Title: Burkholderia cenocepacia BCAM2477 (Serine peptidase, family S10)

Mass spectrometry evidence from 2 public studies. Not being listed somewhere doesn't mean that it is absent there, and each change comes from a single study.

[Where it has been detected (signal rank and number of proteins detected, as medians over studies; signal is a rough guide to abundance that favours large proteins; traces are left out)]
• cultured cells	no. 370 of 2200 (2 studies)

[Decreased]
• pglL deletion vs wild type, in Burkholderia cenocepacia K56-2 whole cells grown in LB: 1.9x (n=5)
• OGC deletion vs wild type, in Burkholderia cenocepacia K56-2 whole cells grown in LB: 2.3x (n=5)
• pglL and OGC double deletion vs wild type, in Burkholderia cenocepacia K56-2 whole cells grown in LB: 1.8x (n=5)